Title: Lipid species in the plasma membrane of RAW 264.7 mouse macrophages

RAW 264.7 mouse macrophage-like cells were treated with vehicle for 24 h and fractionated, and a plasma membrane fraction was isolated for lipid analysis. The plasma membrane of animal cells is typically rich in cholesterol and sphingomyelin, with phosphatidylserine concentrated in its inner leaflet.

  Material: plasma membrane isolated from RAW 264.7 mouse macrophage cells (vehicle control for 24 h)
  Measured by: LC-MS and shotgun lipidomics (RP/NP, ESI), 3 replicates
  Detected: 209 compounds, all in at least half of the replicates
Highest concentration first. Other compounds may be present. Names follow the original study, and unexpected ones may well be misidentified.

rank	molecule	found_in
1	Cholesterol	3/3
2	SM 18:1;O2/16:0	3/3
3	PS 36:1	3/3
4	PC 36:2	3/3
5	PC 36:1	3/3
6	PE 36:2	3/3
7	PE P-38:4 or PE O-38:5	3/3
8	PC 38:6	3/3
9	PG 36:2	3/3
10	PE 36:1	3/3
11	PC 34:1	3/3
12	PC 32:1	3/3
13	PE 38:4	3/3
14	PG 38:3	3/3
15	PE 34:1	3/3
16	PC 38:1	3/3
17	PG 38:2	3/3
18	PE P-36:1 or PE O-36:2	3/3
19	PE P-38:2 or PE O-38:3	3/3
20	SM 18:1;O2/24:1	3/3
21	PE 38:3	3/3
22	PE P-36:4 or PE O-36:5	3/3
23	PC 38:0	3/3
24	PC 32:0	3/3
25	PC 40:7	3/3
26	PS 36:0	3/3
27	PE P-36:3 or PE O-36:4	3/3
28	PG 36:1	3/3
29	PE P-36:2 or PE O-36:3	3/3
30	PE 38:0	3/3
31	PE 38:5	3/3
32	SM 18:1;O2/24:0	3/3
33	PS 34:1	3/3
34	PC 38:5	3/3
35	PE O-38:2	3/3
36	PG 38:4	3/3
37	PE 36:0	3/3
38	PE 34:2	3/3
39	PE O-32:0	3/3
40	PS 36:2	3/3
41	PC O-36:5 or PC P-36:4	3/3
42	PS 38:4	3/3
43	PC 34:0	3/3
44	PE 36:4	3/3
45	PS 40:6	3/3
46	PE 36:3	3/3
47	PG 36:3	3/3
48	PC 34:2	3/3
49	SM 18:0;O2/16:0	3/3
50	PC 38:2	3/3
51	PS 38:3	3/3
52	PS 40:5	3/3
53	PG 40:7	3/3
54	PA 32:0	3/3
55	PE 40:6	3/3
56	PE 38:2	3/3
57	PE 38:1	3/3
58	PE 40:5	3/3
59	PC 42:1	3/3
60	PC 36:3	3/3
61	PE O-36:1	3/3
62	PC 42:2	3/3
63	PG 40:6	3/3
64	PC P-36:1 or PC O-36:2	3/3
65	PC 40:6	3/3
66	SM 18:1;O2/22:0	3/3
67	PG 34:1	3/3
68	PA 34:0	3/3
69	PC 40:1	3/3
70	PA 36:1	3/3
71	PC 36:4	3/3
72	PE 40:4	3/3
73	PG 38:5	3/3
74	PG 40:5	3/3
75	PC 38:4	3/3
76	PE 38:6	3/3
77	PS 38:2	3/3
78	Desmosterol	3/3
79	PC O-38:5	2/3
80	PS 40:4	3/3
81	PG 40:4	3/3
82	PE O-38:1	3/3
83	PG 40:3	3/3
84	PE 34:0	3/3
85	PC 32:2	3/3
86	PG 34:2	3/3
87	PS 38:1	3/3
88	SM 18:0;O2/24:1	3/3
89	PC 36:0	3/3
90	PC P-36:2 or PC O-36:3	3/3
91	PE 32:0	3/3
92	PS 40:3	3/3
93	PA 34:1	3/3
94	SM 18:1;O2/18:0	3/3
95	PS 38:5	3/3
96	PC 28:0	3/3
97	PA 38:3	3/3
98	PA 40:6	3/3
99	PA 40:3	3/3
100	PS 34:2	3/3
101	PA 36:2	3/3
102	PA 40:4	3/3
103	PS 36:4	3/3
104	PS 40:2	3/3
105	PS 34:0	3/3
106	PS 40:0	3/3
107	PA 36:0	3/3
108	PG 40:2	3/3
109	PG 36:4	3/3
110	PI 38:3	3/3
111	PS 40:1	3/3
112	PG 34:0	3/3
113	PA 38:4	3/3
114	PI 38:4	3/3
115	PG 38:1	2/3
116	Cer 18:1;O2/16:0	3/3
117	HexCer 18:1;O2/16:0	3/3
118	PS 42:3	3/3
119	PA 40:0	3/3
120	7-Dehydrocholesterol	3/3
121	PS 42:4	3/3
122	PG 32:1	3/3
123	PG 40:8	3/3
124	6alpha-Hydroxycholestanol	3/3
125	PI 36:2	3/3
126	SM 18:1;O2/20:0	3/3
127	HexCer 18:1;O2/24:0	3/3
128	PA 32:1	3/3
129	PC 34:3	2/3
130	PI 36:1	3/3
131	PA 30:0	2/3
132	PS 42:1	3/3
133	PA 38:5	3/3
134	PS 42:2	3/3
135	7-Ketocholesterol	3/3
136	PC P-36:3 or PC O-36:4	2/3
137	PA 38:1	3/3
138	PG 32:0	3/3
139	PA 30:1	3/3
140	HexCer 18:1;O2/22:0	3/3
141	SM 18:0;O2/18:0	3/3
142	SM 18:0;O2/22:0	3/3
143	SM 18:0;O2/24:0	3/3
144	PA 40:1	2/3
145	HexCer 18:1;O2/24:1	3/3
146	PG 34:3	3/3
147	PA 36:3	3/3
148	PS 42:0	2/3
149	SM 18:0;O2/20:0	3/3
150	PI 34:1	3/3
151	SM 18:1;O2/26:1	3/3
152	PA 34:2	3/3
153	PI 38:2	3/3
154	PI 38:5	3/3
155	Cer 18:1;O2/24:1	3/3
156	PI 36:3	3/3
157	Cer 18:1;O2/24:0	3/3
158	24,25-Epoxycholesterol	3/3
159	PA 38:2	3/3
160	CL 70:4	3/3
161	CL 68:4	3/3
162	PI 36:5	3/3
163	CL 70:5	3/3
164	Cer 18:1;O2/22:0	3/3
165	PI 36:4	3/3
166	SM 18:1;O2/26:0	3/3
167	7alpha-Hydroxycholesterol	3/3
168	CL 68:5	3/3
169	PI 40:5	3/3
170	Cer 18:1;O2/18:0	3/3
171	27-Hydroxycholesterol	3/3
172	PI 40:4	3/3
173	PI 40:3	3/3
174	PI 36:0	3/3
175	PI 40:6	3/3
176	HexCer 18:1;O2/18:0	3/3
177	Cholestenone	3/3
178	Cer 18:0;O2/16:0	3/3
179	HexCer 18:1;O2/20:0	3/3
180	SM 18:0;O2/26:1	3/3
181	Cer 18:1;O2/20:0	3/3
182	4beta-Hydroxycholesterol	3/3
183	SM 18:0;O2/26:0	3/3
184	CL 68:3	3/3
185	Cer 18:1;O2/26:0	3/3
186	PI 38:6	2/3
187	PI 40:7	2/3
188	25-Hydroxycholesterol	2/3
189	HexCer 18:0;O2/16:0	3/3
190	Dolichol-18	3/3
191	Cer 18:0;O2/18:0	3/3
192	Dolichol-19	3/3
193	Cer 18:0;O2/24:0	3/3
194	Cer 18:0;O2/24:1	3/3
195	Cer 18:1;O2/26:1	2/3
196	Cer 18:0;O2/26:1	3/3
197	Cer 18:0;O2/22:0	2/3
198	Cer 18:0;O2/26:0	3/3
199	HexCer 18:1;O2/26:0	2/3
200	HexCer 18:1;O2/26:1	3/3
201	HexCer 18:0;O2/22:0	3/3
202	PI 38:1	2/3
203	HexCer 18:0;O2/24:1	3/3
204	Cer 18:0;O2/20:0	3/3
205	HexCer 18:0;O2/24:0	3/3
206	Dolichol-20	3/3
207	HexCer 18:0;O2/18:0	3/3
208	HexCer 18:0;O2/20:0	3/3
209	HexCer 18:0;O2/26:0	2/3

Cholesterol heads the list, with sphingomyelin d18:1/16:0 and PS 36:1 next. Cardiolipins, markers of mitochondria, rank near the bottom.